Probable aminopeptidase N PepN (Lysyl aminopeptidase) (LYS-AP) (alanine aminopeptidase) (pepN) in Mycobacterium tuberculosis

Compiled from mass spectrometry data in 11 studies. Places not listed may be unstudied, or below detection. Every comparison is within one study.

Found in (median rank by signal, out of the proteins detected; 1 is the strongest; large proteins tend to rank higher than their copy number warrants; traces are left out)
cultured cells | no. 270 of 2100 (10 studies, middle half 190 to 360)

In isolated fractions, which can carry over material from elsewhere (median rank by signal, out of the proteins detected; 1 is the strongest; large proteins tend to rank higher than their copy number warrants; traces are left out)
cultured cells, culture medium | no. 190 of 760 (2 studies, 180 to 210)

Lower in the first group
acid stress pH 4.5 vs pH 6.5, in culture filtrate of Mycobacterium tuberculosis clinical isolate S169 cultures: 2.7× (n=3)